**Streptomycin plus telaprevir versus streptomycin alone: Mycobacterium tuberculosis culture supernatant**

Culture medium from Mycobacterium tuberculosis (strain HKBS1) treated with streptomycin plus telaprevir was compared with medium from cultures treated with streptomycin alone by label-free LC-MS/MS. Streptomycin is a ribosome-targeting aminoglycoside, and telaprevir, a hepatitis C virus protease inhibitor, is tested here as an added agent. Supernatant proteins come both from secretion and from cells that have lysed.

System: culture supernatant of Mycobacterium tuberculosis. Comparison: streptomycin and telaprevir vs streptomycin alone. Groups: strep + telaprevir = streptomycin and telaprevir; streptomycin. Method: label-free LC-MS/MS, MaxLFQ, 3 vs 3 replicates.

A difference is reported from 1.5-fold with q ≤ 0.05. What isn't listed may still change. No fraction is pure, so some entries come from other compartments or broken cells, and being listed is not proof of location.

Of 766 proteins compared, 18 were higher and 25 lower in “strep + telaprevir” than in “streptomycin”.

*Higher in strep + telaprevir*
  rpmD – Large ribosomal subunit protein uL30 [P9WHA3]	7.4x, 2/2 agree
  rplP – Large ribosomal subunit protein uL16 [P9WHD5]	4.4x, 2/2 agree
  rpsR1 – Small ribosomal subunit protein bS18A [P9WH49]	2.8x, 2/2 agree
  Rv3038c – Conserved protein [CCP45847.1]	2.5x, 3/3 agree
  lat – L-lysine-epsilon aminotransferase [P9WQ77]	2x, 3/3 agree
  Rv0027 – Uncharacterized protein Rv0027 [P9WM99]	2x, 2/2 agree
  icl – Isocitrate lyase [P9WKK7]	1.9x, 3/3 agree
  Rv3463 – Conserved protein [CCP46285.1]	1.8x, 3/3 agree
  mpt64 – Immunogenic protein MPT64 [P9WIN9]	1.7x, 3/3 agree
  sppA – Possible protease IV SppA (endopeptidase IV) (signal peptide peptidase) [CCP43468.1]	1.7x, 3/3 agree
  dnaJ1 – Chaperone protein DnaJ 1 [P9WNV9]	1.7x, 3/3 agree
  grpE – Protein GrpE [P9WMT5]	1.6x, 3/3 agree
  pup – Prokaryotic ubiquitin-like protein Pup [P9WHN5]	1.6x, 3/3 agree
  pckG – Phosphoenolpyruvate carboxykinase [GTP] [P9WIH3]	1.6x, 3/3 agree
  fadE24 – Probable acyl-CoA dehydrogenase FadE24 [CCP45950.1]	1.6x, 3/3 agree
  fadE23 – Probable acyl-CoA dehydrogenase FadE23 [CCP45951.1]	1.5x, 3/3 agree
  cut7 – Carboxylesterase Culp1 [P9WP43]	1.5x, 3/3 agree
  celA1 – Possible cellulase CelA1 (endoglucanase) (endo-1,4-beta-glucanase) (FI-cmcase) (carboxymethyl cellulase) [CCP42784.1]	1.5x, 3/3 agree

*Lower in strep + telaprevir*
  hrp1 – Hypoxic response protein 1 [P9WJA3]	2.9x, 3/3 agree
  Rv1996 – Universal stress protein Rv1996 [P9WLP1]	2.5x, 3/3 agree
  desA2 – Putative acyl-[acyl-carrier-protein] desaturase DesA2 [P9WNZ5]	2.3x, 3/3 agree
  accD6 – Biotin-dependent acetyl-/propionyl-coenzyme A carboxylase beta6 subunit [P9WQH5]	2.2x, 3/3 agree
  Rv0913c – Possible dioxygenase [CCP43661.1]	2.2x, 2/2 agree
  desA1 – Putative acyl-[acyl-carrier-protein] desaturase DesA1 [P9WNZ7]	2x, 3/3 agree
  Rv2557 – Uncharacterized protein Rv2557 [P9WLA5]	2x, 3/3 agree
  Rv2161c – Conserved protein [CCP44938.1]	1.9x, 3/3 agree
  bfrB – Bacterioferritin BfrB [P9WNE5]	1.9x, 3/3 agree
  Rv2624c – Universal stress protein Rv2624c [P9WFD5]	1.9x, 3/3 agree
  msl3 – Mycolipanoate synthase [A0A089QRB9]	1.9x, 3/3 agree
  pks2 – Phthioceranic/hydroxyphthioceranic acid synthase [P9WQE9]	1.9x, 3/3 agree
  Rv2030c – Uncharacterized protein Rv2030c [P9WLM1]	1.8x, 3/3 agree
  adhD – Putative alcohol dehydrogenase D [P9WQB9]	1.8x, 3/3 agree
  mymT – Metallothionein [P9WK09]	1.8x, 3/3 agree
  tgs1 – Probable diacyglycerol O-acyltransferase tgs1 [P9WKC9]	1.7x, 3/3 agree
  nuoC – NADH-quinone oxidoreductase subunit C [P9WJH3]	1.7x, 3/3 agree
  Rv1738 – Uncharacterized protein Rv1738 [P9WLS3]	1.7x, 3/3 agree
  Rv0569 – Uncharacterized protein Rv0569 [P9WM83]	1.7x, 3/3 agree
  mtcA1 – Beta-carbonic anhydrase 1 [P9WPJ7]	1.6x, 3/3 agree
  Rv2623 – Universal stress protein Rv2623 [P9WFD7]	1.6x, 3/3 agree
  Rv0458 – Probable aldehyde dehydrogenase [P9WNY1]	1.6x, 3/3 agree
  Rv3134c – Universal stress protein Rv3134c [P9WFD3]	1.6x, 3/3 agree
  acg – Putative NAD(P)H nitroreductase acg [P9WIZ9]	1.6x, 3/3 agree
  katG – Catalase-peroxidase [P9WIE5]	1.5x, 3/3 agree

The largest increases are ribosomal proteins (uL30, uL16, bS18A), which most plausibly indicate greater cell lysis under the combination. Many DosR-regulon and stress proteins are lower, including Hrp1, the universal stress proteins Rv1996, Rv2623, Rv2624c and Rv3134c, Rv1738 and Tgs1. Isocitrate lyase, PEP carboxykinase PckG and the acyl-CoA dehydrogenases FadE23 and FadE24 are higher.